THAP7, THAP domain-containing protein 7, Homo sapiens [Q9BT49]

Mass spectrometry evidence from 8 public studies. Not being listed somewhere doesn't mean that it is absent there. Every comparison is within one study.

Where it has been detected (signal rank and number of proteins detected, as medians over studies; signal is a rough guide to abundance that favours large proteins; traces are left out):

lymphoma cell lines | #5900 of 9100 (1 study)

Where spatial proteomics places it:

nucleus | NCI-H1568 cells, NCI-H1975 cells, NCI-H2009 cells, NCI-H727 cells

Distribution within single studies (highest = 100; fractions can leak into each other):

HCC1954 cells 100, LCC2 cells 81, HCC1937 cells 75, HCC70 cells 68, down to SK-BR-3 cells 49
HPB-ALL cells 100, CCRF-HSB-2 cells 65, Jurkat cells 55, TANOUE cells 52, down to BE-13 cells 31

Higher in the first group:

large cell neuroendocrine carcinoma vs adenocarcinoma, in early-stage non-small cell lung cancer tumours: 1.5× (n=10)

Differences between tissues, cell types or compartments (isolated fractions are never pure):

nucleus vs cytosol, resting cells, in Homo sapiens CD4+ T cells: 2.9× higher (n=3)

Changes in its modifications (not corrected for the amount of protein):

S162 phosphorylation (Q9BT49): 30 min anti-IgM stimulation vs unstimulated, both with DMSO solvent, in human BL-2 Burkitt lymphoma cells: 1.7× higher (n=2)
S202 phosphorylation (Q9BT49): cisplatin for 24 h vs untreated, V5-CT45 cells, in human OVCAR5 ovarian cancer cells: 2× higher (n=4)